== Homo sapiens USP38 (Ubiquitin carboxyl-terminal hydrolase 38) ==

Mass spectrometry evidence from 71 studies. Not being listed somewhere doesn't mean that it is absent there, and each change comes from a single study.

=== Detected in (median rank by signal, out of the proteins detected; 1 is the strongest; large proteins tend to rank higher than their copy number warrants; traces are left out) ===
high-grade glioma — rank 1200 of 4600 (1 study)
head and neck squamous cell carcinoma tumor — rank 3200 of 9200 (1 study)
T-REx-293 cells — rank 3200 of 8900 (1 study)
HCT-15 cells — rank 2600 of 5400 (1 study)
451Lu cells — rank 2500 of 4000 (1 study)
germinal vesicle oocytes — rank 3200 of 6000 (1 study)
skeletal muscle — rank 3200 of 5100 (1 study)
MOLT-4 cells — rank 3600 of 6100 (1 study)
HEK293 Flp-In cells — rank 4300 of 8400 (1 study)
D283 Med cells — rank 4800 of 9600 (1 study)
HT-1080 cells — rank 4600 of 8900 (1 study)
K562 cells — rank 4300 of 7700 (4 studies, 3800 to 5300)
LS180 cells — rank 5200 of 11000 (1 study)
HEK293T cells — rank 4400 of 8000 (6 studies, 3300 to 5900)
HCT116 cells — rank 5000 of 9900 (2 studies, 4700 to 5200)
KBM-7 cells — rank 4400 of 7500 (1 study)
lymphoma cell lines — rank 4900 of 9100 (1 study)
organotypic epidermis — rank 4200 of 6700 (1 study)
iPSC-derived retinal pigment epithelium — rank 4500 of 7600 (1 study)
SK-N-BE(2) cells — rank 4600 of 7600 (1 study)
RKO cells — rank 4500 of 7000 (1 study)
U937 cells — rank 4500 of 7300 (1 study)
retinal pigment epithelium — rank 4600 of 7100 (1 study)
Jurkat cells — rank 4800 of 7600 (2 studies, 4600 to 4900)
MFM223 and MDA-MB-231 cells — rank 4600 of 6900 (1 study)
NALM-6 cells — rank 5000 of 8100 (1 study)
SKOV3-IP1 cells — rank 4400 of 6300 (1 study)
HEK293 cells — rank 5200 of 8700 (7 studies, 2600 to 7500)
1321N1 cells — rank 5800 of 11000 (1 study)
MM.1S cells — rank 5100 of 8300 (1 study)
MCF-7 cells — rank 4800 of 7400 (3 studies, 1200 to 5200)
SH-SY5Y cells — rank 5500 of 9400 (2 studies, 4700 to 6200)
Huh7 cells (Homo sapiens with Severe acute respiratory syndrome coronavirus 2) — rank 5000 of 7600 (1 study)
Flp-In 293 cells — rank 5000 of 7700 (1 study)
Merkel cell carcinoma xenograft tumor (Homo sapiens with Mus musculus) — rank 6000 of 11000 (1 study)
LNCaP cells — rank 5700 of 8800 (1 study)
A375 cells — rank 5700 of 9000 (1 study)
293T cells — rank 5300 of 7600 (1 study)
lentoid bodies — rank 5700 of 8700 (1 study)
HAP1 cells — rank 5300 of 7600 (1 study)
Flp-In T-REx 293 cells — rank 5600 of 8300 (1 study)
Huh7 cells — rank 6100 of 9200 (2 studies, 4900 to 7200)
kidney tubular epithelial cells — rank 6300 of 9200 (1 study)
PC-3 cells — rank 6300 of 9000 (1 study)

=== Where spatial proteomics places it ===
cytosol, including cytoskeleton — HCC827 cells, NCI-H322 cells, U251 cells
cytosol — HEK293 cells

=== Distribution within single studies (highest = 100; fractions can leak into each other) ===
haematopoietic and lymphoid cancer cell lines 100, prostate cancer cell lines 66, kidney cancer cell lines 58, breast cancer cell lines 58, down to pleura cancer cell lines 31
LCC2 cells 100, HCC1937 cells 92, SK-BR-3 cells 86, MCF7 cells 79, down to HCC1569 cells 53

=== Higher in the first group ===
EBV infection (2 days) vs uninfected, in primary B cells isolated from human peripheral blood and cultured: 1.6-fold (n=3)
EBV infection (4 days) vs uninfected, in primary B cells isolated from human peripheral blood and cultured: 1.6-fold (n=3)
EBV infection (7 days) vs uninfected, in primary B cells isolated from human peripheral blood and cultured: 1.7-fold (n=3)
day 17 of differentiation vs day 0, in human induced pluripotent stem cells differentiated into keratinocytes in culture: 1.7-fold (n=5)
12 h after enzymatic dissociation vs undissociated monolayer, in human induced pluripotent stem cell-derived retinal pigment epithelium monolayers: 1.3-fold (n=3)
2% DMSO vs N2B27 medium without DMSO, in human naive pluripotent stem cells differentiated in 2D culture toward trophectoderm: 1.8-fold

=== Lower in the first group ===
NDUFB10 knockout vs wild type, in human HEK293T cells: 1.7-fold (n=3)
venetoclax-azacitidine resistant subline vs parental, in human HL-60 acute myeloid leukemia cells: 2.2-fold (n=4)
PHD2 and GSTP1 double knockout vs control, in human HT29 colorectal cancer cells: 1.6-fold (n=3)
compound T (48 h) vs DMSO, in human LNCaP cells: 1.6-fold (n=3)
palbociclib (7 days) vs DMSO, in serum-containing medium, in human MDA-MB-231 breast cancer cells: 1.3-fold (n=2)
E14 (1 µM, 18 h) vs DMSO, in human MM.1S multiple myeloma cells: 2-fold (n=4)
500 nM decitabine vs untreated, in human SKOV3-IP1 ovarian cancer cells: 2-fold (n=3)
reconditioning with whole blood vs decellularized, in tissue-engineered human veins: 1.4-fold (n=15)

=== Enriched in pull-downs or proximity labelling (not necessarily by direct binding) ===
HA-Ub-VME probe pull-down vs no-probe control, in anti-HA pull-downs of lysate from human BT549 breast cancer cells: 2.6-fold (n=2)
RPN11-tag pull-down vs untagged wild-type control, both crosslinked, in streptavidin pull-downs from human HCT116 cells: quantified only in RPN11 bait (n=2)
BirA*-LSD1 pull-down vs BirA*-NLS, in streptavidin pull-downs from human HEK293T cells transiently expressing BirA* fusion proteins: quantified only in LSD1 bait (n=3)
HA-Ub-PA probe pull-down vs no-probe control, in anti-HA pull-downs from human SH-SY5Y neuroblastoma cell lysates: quantified only in probe, DMSO (n=2)

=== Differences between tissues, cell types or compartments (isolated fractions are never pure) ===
nucleus vs cytosol, resting cells, in Homo sapiens CD4+ T cells: 2.2-fold lower (n=3)
membrane/organelle fraction vs cytosol, resting cells, in Homo sapiens CD4+ T cells: 2.7-fold lower (n=3)

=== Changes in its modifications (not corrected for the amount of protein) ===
K704 ubiquitination (GlyGly-Lys) (Q8NB14): SARS-CoV-2 infection (24 h) vs mock, in human A549-ACE2 cells: 2.2-fold lower (n=4)